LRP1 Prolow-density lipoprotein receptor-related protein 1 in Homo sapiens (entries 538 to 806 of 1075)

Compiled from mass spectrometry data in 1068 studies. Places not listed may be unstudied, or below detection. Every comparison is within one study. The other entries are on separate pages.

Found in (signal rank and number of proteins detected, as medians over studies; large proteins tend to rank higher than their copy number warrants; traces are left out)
- MKL-1 cells (Homo sapiens with Merkel cell polyomavirus) [rank 2700 of 3900 (1 study)]
- luminal progenitor cells [rank 3300 of 5800 (1 study)]
- A2780 cells [rank 3700 of 7300 (3 studies, 2300 to 4600)]
- Capan-2 cells [rank 3000 of 4900 (1 study)]
- 451Lu cells [rank 2800 of 4000 (1 study)]
- PSN1 cells [rank 4200 of 8900 (1 study)]
- MIA PaCa-2 cells [rank 3700 of 7000 (3 studies, 3100 to 5400)]
- K029A cells [rank 3600 of 6600 (1 study)]
- TT cells [rank 4000 of 8100 (1 study)]
- A431 cells [rank 4000 of 8000 (2 studies, 3400 to 4600)]
- HK-2 cells (Homo sapiens with Severe acute respiratory syndrome coronavirus 2) [rank 3000 of 4300 (1 study)]
- SK-MEL-147 cells [rank 4100 of 8000 (1 study)]
- BT-474 cells [rank 3200 of 4800 (1 study)]
- HPAF-II cells [rank 3200 of 4900 (1 study)]
- A549-hACE2 cells [rank 3800 of 6700 (1 study)]
- SUM159PT cells [rank 3500 of 5600 (3 studies, 2100 to 3700)]
- jejunal enterocytes [rank 3700 of 6200 (1 study)]
- A549-hACE2 cells (Homo sapiens with Severe acute respiratory syndrome coronavirus 2) [rank 3800 of 6700 (1 study)]
- DU145 cells [rank 3700 of 6200 (2 studies, 3300 to 4100)]
- T47D cells [rank 3300 of 4800 (1 study)]
- SW1990 cells [rank 4000 of 7000 (1 study)]
- MFM223 and MDA-MB-231 cells [rank 4000 of 6900 (1 study)]
- A549 cells (Homo sapiens with Influenza B virus) [rank 3500 of 5300 (1 study)]
- lymphoma cell lines [rank 4600 of 9100 (1 study)]
- pancreatic cancer cells [rank 3800 of 6300 (3 studies, 610 to 5200)]
- SK-BR-3 cells [rank 3700 of 5600 (1 study)]
- PNT1A cells [rank 3700 of 5300 (1 study)]
- ovarian clear cell carcinoma cells [rank 4000 of 6100 (1 study)]
- SK-N-BE(2) cells [rank 4200 of 6800 (2 studies, 3500 to 4900)]
- SW1463 cells [rank 4800 of 8600 (1 study)]
- neurons [rank 3900 of 5800 (1 study)]
- liver endothelial cells [rank 4700 of 8400 (1 study)]
- double-positive cells [rank 4000 of 5800 (1 study)]
- MCF7 cells [rank 4500 of 7600 (4 studies, 1600 to 4800)]
- MM1 cells [rank 4100 of 5900 (1 study)]
- NCI-H1975 cells [rank 4800 of 7900 (1 study)]
- NCI-H2030 cells [rank 4300 of 6200 (1 study)]
- BE(2)-C cells [rank 4900 of 7400 (1 study)]
- KBM-7 cells [rank 5000 of 7500 (1 study)]
- K562 cells [rank 5300 of 8300 (2 studies, 4900 to 5700)]
- QBI-293 cells [rank 4900 of 7000 (1 study)]
- skin organoid epidermis [rank 4900 of 7100 (1 study)]
- SK-MEL-2 cells [rank 5300 of 8000 (1 study)]
- LS1034 cells [rank 5300 of 7900 (1 study)]
- lung endothelial cells [rank 5500 of 8500 (1 study)]
- HEK293 Flp-In cells [rank 5800 of 8400 (1 study)]
- prostate cancer cells [rank 6600 of 9600 (1 study)]

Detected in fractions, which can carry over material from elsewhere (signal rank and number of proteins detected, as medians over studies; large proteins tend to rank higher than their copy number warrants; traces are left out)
- retinal pigment epithelium, mitochondria-enriched fraction [rank 2 of 4100 (1 study)]
- metastatic melanoma tissue, extracellular vesicles [rank 4 of 6000 (1 study)]
- CD14+ monocytes, cell surface [rank 2 of 500 (1 study)]
- HFFF-TERT fibroblasts, cell surface [rank 6 of 1900 (2 studies, 4 to 7)]
- monocytes, cell surface [rank 3 of 500 (1 study)]
- HF-TERT fibroblasts, cell surface (Homo sapiens with human cytomegalovirus) [rank 7 of 1700 (1 study)]
- pancreatic stellate cells, cell surface [rank 10 of 1800 (1 study)]
- angular gyrus, sarkosyl-insoluble fraction [rank 22 of 7500 (1 study)]
- fibroblasts, organelles [rank 28 of 6700 (1 study)]
- fibroblasts, organelles (Homo sapiens with Murine respirovirus) [rank 30 of 6700 (1 study)]
- adipocytes, mitochondria [rank 22 of 2000 (1 study)]
- HaCaT cells, cell surface [rank 21 of 1100 (1 study)]
- iPSC-derived astrocytes, extracellular vesicles (Homo sapiens with JC polyomavirus) [rank 43 of 3600 (1 study)]
- adipocytes, extracellular vesicles [rank 22 of 920 (1 study)]
- breast fibroblasts, extracellular vesicles [rank 25 of 1100 (1 study)]
- carotid atherosclerotic plaque, extracellular vesicles [rank 27 of 980 (2 studies, 18 to 36)]
- MDA-MB-231 cells, exosomes [rank 20 of 530 (1 study)]
- iPSC-derived astrocytes, extracellular vesicles [rank 53 of 3600 (1 study)]
- PANC-1 cells, extracellular vesicles [rank 49 of 2500 (1 study)]
- plasma cells, cell surface [rank 61 of 3500 (1 study)]
- cerebrospinal fluid, extracellular vesicles [rank 32 of 880 (2 studies, 24 to 41)]
- aortic valve, extracellular vesicles [rank 36 of 900 (1 study)]
- dermal fibroblasts, microfibrils [rank 21 of 270 (1 study)]
- medulloblastoma cell lines, extracellular vesicles [rank 19 of 180 (1 study)]
- fibroblasts, mitochondria [rank 70 of 2300 (1 study)]
- HepG2 cells, mitochondria [rank 67 of 1700 (1 study)]
- endometrial stromal cells, culture medium [rank 41 of 620 (1 study)]
- lung adenocarcinoma cell lines, membranes [rank 79 of 2200 (1 study)]
- fibroblasts, nucleus [rank 140 of 6600 (1 study)]
- bone marrow mesenchymal stromal cells, culture medium [rank 78 of 1900 (1 study)]
- JEG-3 cells, extracellular vesicles [rank 72 of 1600 (1 study)]
- stem cells from human exfoliated deciduous teeth, culture medium [rank 86 of 2100 (1 study)]
- fibroblasts, culture medium [rank 48 of 620 (1 study)]
- fibroblasts, nucleus (Homo sapiens with Murine respirovirus) [rank 160 of 6600 (1 study)]
- Huh7 cells, cytoplasm [rank 150 of 5700 (1 study)]
- dental pulp stem cells, culture medium [rank 98 of 2300 (1 study)]
- HEK293T cells, extracellular vesicles [rank 100 of 2300 (4 studies, 11 to 110)]
- appendix, lysosome-enriched fraction [rank 100 of 2100 (1 study)]
- placenta, extracellular matrix [rank 75 of 1100 (1 study)]
- liver, microsomes [rank 140 of 3800 (1 study)]
- dermis, salt-extractable matrix [rank 61 of 640 (1 study)]
- mesenchymal stromal cells, extracellular vesicles [rank 110 of 2200 (1 study)]
- breast adipose tissue, extracellular vesicles [rank 120 of 2300 (1 study)]
- cancer-associated fibroblasts, culture medium [rank 130 of 2300 (2 studies, 75 to 180)]
- virions (Human betaherpesvirus 5 with Homo sapiens) [rank 150 of 2800 (1 study)]
- PANC-1 cells, cell surface [rank 110 of 1400 (1 study)]
- engineered vascular tissue, soluble extract [rank 260 of 8100 (1 study)]
- white matter, extracellular vesicles [rank 180 of 3500 (1 study)]
- ARPE-19 cells, early endosomes [rank 150 of 2600 (1 study)]
- Ewing sarcoma xenograft tumors, plasma membrane (Homo sapiens with Mus musculus) [rank 130 of 1800 (1 study)]
- trophectoderm stem cells, cell surface [rank 96 of 1000 (1 study)]
- aorta, heparin cation exchange peak [rank 130 of 1900 (1 study)]
- cerebral cortex, microvessels [rank 240 of 6100 (1 study)]
- aorta, anion exchange late peak [rank 110 of 1200 (1 study)]
- cerebral organoids, extracellular vesicles [rank 110 of 1300 (1 study)]
- spinal cord, synaptoneurosomes [rank 240 of 5500 (1 study)]
- cerebral cortex, synaptoneurosomes [rank 240 of 5400 (1 study)]
- cerebrospinal fluid, depleted of abundant proteins [rank 130 of 1400 (2 studies, 120 to 140)]
- cardiac progenitor cells, extracellular vesicles [rank 110 of 1100 (1 study)]
- HS-5 cells, culture medium [rank 150 of 1900 (1 study)]
- H1703 cells, culture medium [rank 110 of 1100 (1 study)]
- brain microvascular endothelial cells, extracellular vesicles [rank 130 of 1500 (1 study)]
- IMR-90 cells, lysosomes [rank 130 of 1300 (1 study)]
- placental mesenchymal stromal cells, extracellular vesicles [rank 100 of 880 (1 study)]
- PC-3 cells, extracellular vesicles [rank 220 of 3600 (1 study)]
- retina, RIPA buffer extract [rank 240 of 4600 (1 study)]
- adipocytes, culture medium [rank 150 of 1600 (1 study)]
- Caco-2 cells, membranes [rank 190 of 2600 (1 study)]
- HEK293 cells, culture medium [rank 130 of 1300 (1 study)]
- ASC52telo cells, extracellular vesicles [rank 230 of 3700 (1 study)]
- hippocampus, RIPA buffer extract [rank 250 of 4200 (1 study)]
- JEG-3 cells, extracellular vesicles (Homo sapiens with Zika virus) [rank 160 of 1600 (1 study)]
- adipose-derived stem cells, culture medium [rank 110 of 700 (1 study)]
- retina, lysis buffer extract [rank 290 of 4400 (1 study)]
- myoblasts, membranes [rank 240 of 3000 (1 study)]
- vascular smooth muscle cells, extracellular vesicles [rank 220 of 2300 (2 studies, 25 to 410)]
- bone marrow mesenchymal stem cells, culture medium [rank 130 of 870 (1 study)]
- RPE1 cells, DNA-protein cross-links [rank 220 of 2200 (1 study)]
- skin, amyloid fibril extract [rank 200 of 1900 (1 study)]
- ARPE-19 cells, late endosomes [rank 230 of 2400 (1 study)]
- blood serum, depleted of abundant proteins [rank 160 of 1100 (2 studies, 97 to 230)]
- MDA-MB-231 cells, culture medium [rank 260 of 2800 (2 studies, 160 to 360)]
- adipose-derived mesenchymal stromal cells, culture medium [rank 150 of 880 (3 studies, 88 to 560)]
- K562 cells, extracellular vesicles [rank 170 of 1200 (1 study)]
- LNCaP cells, extracellular vesicles [rank 310 of 3800 (1 study)]
- aorta, whole extract [rank 180 of 1200 (1 study)]
- brain microvessels, microvessels [rank 200 of 1600 (1 study)]
- trophectoderm stem cells, nanovesicles [rank 240 of 2100 (1 study)]
- MRC-5 cells, membranes [rank 280 of 2800 (1 study)]
- MDA-MB-231 cells, extracellular vesicles [rank 200 of 1400 (2 studies, 160 to 240)]
- blood plasma, depleted of abundant proteins [rank 190 of 1200 (8 studies, middle half 160 to 300)]
- dermal fibroblasts, culture medium [rank 210 of 1500 (2 studies, 110 to 310)]
- iPSC-derived astrocytes, culture medium [rank 310 of 3100 (1 study)]
- osteochondral explant culture medium, culture medium [rank 120 of 450 (1 study)]
- PANC-1 cells, culture medium [rank 210 of 1400 (2 studies, 190 to 230)]
- U2OS cells, mitochondria [rank 260 of 2100 (1 study)]
- HPDE cells, culture medium [rank 250 of 2000 (1 study)]
- engineered vascular tissue, ECM-enriched extract (guanidine) [rank 520 of 7800 (1 study)]
- aorta, anion exchange early peak [rank 200 of 1200 (1 study)]
- RPE1 cells, chromatin [rank 410 of 4600 (1 study)]
- MIA PaCa-2 cells, cell surface [rank 220 of 1300 (1 study)]
- MHCCLM3 cells, extracellular vesicles [rank 240 of 1500 (1 study)]
- fetal cortex cerebroids, insoluble extracellular matrix fraction [rank 310 of 2500 (1 study)]
- angular gyrus, Sarkosyl-soluble fraction [rank 400 of 4000 (1 study)]
- amniotic fluid, extracellular vesicles [rank 410 of 4100 (2 studies, 300 to 520)]
- MHCC97L cells, extracellular vesicles [rank 260 of 1500 (1 study)]
- lung, extracellular vesicles [rank 300 of 1800 (1 study)]
- prefrontal cortex, large extracellular vesicles [rank 230 of 1100 (1 study)]
- kidney organoids, cellular fraction [rank 450 of 4100 (1 study)]
- N/TERT keratinocytes, cell surface [rank 380 of 2800 (1 study)]
- MIHA cells, extracellular vesicles [rank 300 of 1800 (1 study)]
- MCF-7 cells, extracellular vesicles [rank 280 of 1500 (2 studies, 240 to 320)]
- Brodmann area 39 cortex, sarkosyl-insoluble fraction [rank 260 of 1200 (1 study)]
- MRC-5 cells, extracellular vesicles [rank 210 of 830 (1 study)]
- aortic valve, core matrisome extract [rank 200 of 740 (1 study)]
- HaCaT cells, culture medium [rank 250 of 1100 (1 study)]
- mesenchymal stem cells, culture medium [rank 230 of 950 (1 study)]
- Caco-2 cells, extracellular vesicles [rank 310 of 1700 (1 study)]
- omentum, extracellular matrix [rank 210 of 730 (1 study)]
- bronchoalveolar lavage fluid, depleted of abundant proteins [rank 280 of 1200 (2 studies, 180 to 370)]
- lung fibroblasts, extracellular matrix [rank 230 of 850 (1 study)]
- monocyte-derived macrophages, cell surface [rank 240 of 890 (1 study)]
- hemodialysis filter membrane eluate, eluate [rank 260 of 1000 (1 study)]
- dermal fibroblasts, extracellular matrix [rank 310 of 1400 (1 study)]
- foreskin fibroblasts, cytoplasm [rank 640 of 5900 (1 study)]
- RPE-1 cells, cell-derived extracellular matrix [rank 300 of 1200 (1 study)]
- PC-3 cells, membranes [rank 580 of 4600 (1 study)]
- HIPEC cells, extracellular vesicles [rank 400 of 2200 (1 study)]
- fibroblasts, cytosol [rank 670 of 6100 (1 study)]
- trophectoderm stem cells, extracellular vesicles [rank 410 of 2300 (1 study)]
- MCF10A cells, extracellular vesicles [rank 280 of 1000 (1 study)]
- H522 cells, culture medium [rank 310 of 1300 (1 study)]
- A549 cells, early endosomes (Homo sapiens with Influenza A virus) [rank 770 of 7400 (1 study)]
- HEK293T cells, SEC61b-positive ER membrane vesicles [rank 370 of 1700 (1 study)]
- HEK293T cells, culture medium [rank 370 of 1600 (1 study)]
- BxPC-3 cells, culture medium [rank 480 of 2600 (1 study)]
- glomerulus, cellular fraction [rank 470 of 2300 (1 study)]
- LS1034 cells, culture medium [rank 740 of 5700 (1 study)]
- ARPE-19 cells, extracellular vesicles [rank 410 of 1700 (1 study)]
- SH-SY5Y cells, plasma membrane [rank 700 of 4600 (1 study)]
- ascites, extracellular vesicles [rank 520 of 2400 (2 studies, 440 to 600)]
- HIPEC cells, extracellular vesicles (Homo sapiens with Human betaherpesvirus 5) [rank 510 of 2300 (1 study)]
- liver, low-speed pellet [rank 650 of 3600 (1 study)]
- fibroblasts, mitochondria-enriched membranes [rank 620 of 3100 (1 study)]
- HEK293T cells, REEP5-positive ER membrane vesicles [rank 680 of 3700 (1 study)]
- IMR-90 cells, soluble fraction [rank 960 of 7100 (1 study)]
- IMR-90 cells, insoluble fraction [rank 980 of 7300 (1 study)]
- hippocampus, lysis buffer extract [rank 760 of 4300 (1 study)]
- Caco-2 cells, culture medium [rank 550 of 2200 (1 study)]
- glioblastoma cells, culture medium [rank 570 of 2300 (2 studies, 520 to 610)]
- AC16 cells, extracellular vesicles [rank 530 of 2000 (1 study)]
- SH-SY5Y cells, cell surface [rank 570 of 2300 (1 study)]
- LAPC-4 cells, extracellular vesicles [rank 900 of 5600 (1 study)]
- kidney organoids, extracellular matrix [rank 780 of 3500 (1 study)]
- pancreatic stellate cells, culture medium [rank 610 of 2100 (1 study)]
- Kelly cells, plasma membrane [rank 780 of 3400 (1 study)]
- HEK293T cells, microsomes [rank 1100 of 6400 (1 study)]
- colorectal cancer cell lines, culture medium [rank 900 of 4100 (1 study)]
- foreskin fibroblasts, nucleus [rank 970 of 4500 (1 study)]
- IMR-5 cells, plasma membrane [rank 1000 of 4500 (1 study)]
- MOLM-14 cells, extracellular vesicles [rank 800 of 2800 (1 study)]
- lung cancer cell lines, culture medium [rank 970 of 4100 (1 study)]
- neuroblastoma xenograft, plasma membrane [rank 990 of 4300 (1 study)]
- iPSC-derived motor neurons, synaptosomes [rank 880 of 3300 (1 study)]
- U2OS cells, microtubule-enriched residue [rank 830 of 2800 (1 study)]
- iPSC-derived cardiac fibroblast matrix, decellularized extracellular matrix [rank 1200 of 5700 (1 study)]
- HEK293 cells, nucleoplasm [rank 940 of 3400 (1 study)]
- NLF cells, plasma membrane [rank 1100 of 4300 (1 study)]
- nasal epithelial cells, mucus [rank 1100 of 4000 (1 study)]
- HBEC34-KT cells, culture medium [rank 1200 of 5000 (1 study)]
- Huh7 cells, nucleus [rank 1100 of 4200 (1 study)]
- glioblastoma cells, mitochondria-associated membranes [rank 1600 of 7500 (1 study)]
- pancreatic cancer cell lines, culture medium [rank 1200 of 4100 (1 study)]
- A549 cells, late endosomes (Homo sapiens with Influenza A virus) [rank 1600 of 7200 (1 study)]

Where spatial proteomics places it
- Golgi apparatus, including endosome and lysosome [HCC827 cells, MCF7 cells, NCI-H322 cells]
- cytoplasm [MRC-5 cells]
- endoplasmic reticulum (UniProt gives cell membrane and membrane) [MRC-5 cells, fibroblasts]

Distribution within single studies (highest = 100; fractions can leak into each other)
- bone cancer cell lines 100, central nervous system cancer cell lines 70, autonomic ganglia cancer cell lines 68, thyroid cancer cells 64, down to haematopoietic and lymphoid cancer cell lines 9
- hCMEC/D3 cells crude membranes 100, hCMEC/D3 cells plasma membrane 97, HBMEC/ciB cells plasma membrane 16, HBMEC/ciB cells crude membranes 11
- BT-549 cells 100, HCC1187 cells 76, HCC1569 cells 73, HCC70 cells 34, down to SK-BR-3 cells 23
- MDA-MB-157 cells 100, CAL-51 cells 68, HCC1143 cells 54, HCC38 cells 35, down to T47D cells 24
- BT-549 cells 100, MDA-MB-231 cells 44, HCC2157 cells 36, MDA-MB-453 cells 36, down to HCC1599 cells 26
- cortical neurons 100, induced pluripotent stem cells 27
- hepatocytes 100, hepatic stellate cells 95, Kupffer cells 74, liver sinusoidal endothelial cells 6
- foreskin fibroblasts 100, embryoid bodies 27, induced pluripotent stem cells 25
- induced pluripotent stem cells 100, HT-29 cells 28, RKO cells 16
- foreskin fibroblasts 100, embryoid bodies 49, embryonic stem cells 42
- foreskin fibroblasts 100, embryoid bodies 55, embryonic stem cells 40
- RPMI-7951 cells 100, A375 cells 58, SH-4 cells 50, G-361 cells 49, down to SK-MEL-1 cells 34
- REH cells 100, NALM-6 cells 90, MOLT-17 cells 85, NALL-1 cells 79, down to 380 cells 23
- KYSE-270 cells 100, COR-L24 cells 55, TT cells 33, SU.86.86 cells 2
- foreskin fibroblasts 100, 2102Ep cells 2, embryonic stem cells 1
- spinal cord 100, cerebellar cortex 70, cerebral cortex 69, cerebellar white matter 61, down to dorsal subventricular zone 17
- Caco-2 cells membranes 100
- fractions of trophectoderm stem cells: nanovesicles 100, extracellular vesicles 75, whole 38
- SK-N-AS cells 100, CAL-33 cells 22, HEK293T cells 14, Jurkat cells 6
- RPE1 cells 100, U2OS cells 41, HEK293T cells 7, HCT116 cells 2
- Huh7 cells 100, HuH-6 cells 62, SNU-387 cells 46, HuH-1 cells 46, down to HLE cells 3
- LPS141 cells 100, BLM cells 73, SK-MEL-147 cells 50, NCI-H2030 cells 49, down to SK-MEL-2 cells 26
- cancer-associated fibroblasts culture medium 100, lung cancer cell lines culture medium 27, colorectal cancer cell lines culture medium 24, pancreatic cancer cell lines culture medium 20
- U2OS cells 100, GAMG cells 39, HepG2 cells 16, LNCaP cells 12, down to K562 cells 1
- Huh7 cells 100, Huh-6 cells 62, HuH-1 cells 46, SNU-387 cells 46, down to PH5CM-LTb1 cells 2
- OVSAHO cells 100, A2780 cells 98, KURAMOCHI cells 71, IGROV1 cells 62, down to CaOV3 cells 35
- fractions of DiFi cells: heavy extracellular vesicles 100, extracellular vesicles 6
- BT-549 cells 100, MCF10A cells 36, MDA-MB-231 cells 20
- fractions of HEK293T cells: REEP5-positive ER membrane vesicles 100, microsomes 73, whole 28
- fractions of HEK293T cells: SEC61b-positive ER membrane vesicles 100, microsomes 65, whole 27
- fractions of aorta: anion exchange late peak 100, whole extract 53, anion exchange early peak 42
- fractions of aorta: anion exchange late peak 100, heparin cation exchange peak 55, whole extract 47
- fractions of MDA-MB-231 cells: small extracellular vesicles 100, motile vesicles 70, large extracellular vesicles 32, blebbisomes 29

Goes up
- 6 Gy irradiation (48 h) vs untreated, in PBRM1 knockout cells — human 1BR3-hTERT immortalized fibroblasts — 2.3x (n=2)
- vemurafenib (24 h) vs untreated — human A375 melanoma cells — 1.9x (n=3)
- BRAF-inhibitor-resistant A375R vs parental A375, both DMSO-treated — BRAF-inhibitor-resistant human A375R melanoma cells selected with PLX4032 vs human A375 melanoma cells — 1.7x (n=4)
- gefitinib (48 h) vs untreated, both with BCL6 siRNA — human A431 epidermoid carcinoma cells — 1.4x (n=3)
- bleomycin (60 ug/mL, 72 h) vs DMSO control — human A549 lung adenocarcinoma cells — 1.7x (n=5)
- cisplatin vs dimethylformamide vehicle — human A549 lung carcinoma cells — 1.9x (n=5)
- doxycycline-induced EWSR1-FLI1 knockdown vs untreated — human A673 Ewing sarcoma cells with doxycycline-inducible EWSR1-FLI1 shRNA — 2.2x (n=3)
- TGS1 knockdown vs control shRNA — human acute myeloid leukaemia cells — 1.9x (n=3)
- active MSC-EV preparations vs platelet lysate EV control — extracellular vesicles from conditioned medium of human bone marrow mesenchymal stromal cells vs extracellular vesicles prepared from unconditioned platelet lysate-supplemented culture medium — 1.6x (n=3)
- BT-549 triple-negative breast cancer cells vs non-tumorigenic MCF-10A cells — human BT-549 breast cancer cells vs human MCF-10A breast epithelial cells — 2.8x (n=9)
- 3D culture vs 2D culture — human C3A hepatocellular carcinoma cells — 1.6x (n=3)
- day 70 vs day 0 of differentiation — human cerebral organoids derived from stem cells — 1.3x (n=4)